Cytochrome c domain-containing protein (VIT_14s0171g00330), Vitis vinifera

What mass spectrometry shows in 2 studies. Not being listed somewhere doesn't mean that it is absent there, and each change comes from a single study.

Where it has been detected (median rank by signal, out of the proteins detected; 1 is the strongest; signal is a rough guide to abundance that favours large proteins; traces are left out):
berry mesocarp; no. 920 of 1400 (1 study)
leaf petiole (Vitis vinifera with Grapevine red blotch virus); no. 1800 of 4000 (1 study)
leaf petiole; no. 1900 of 3900 (1 study)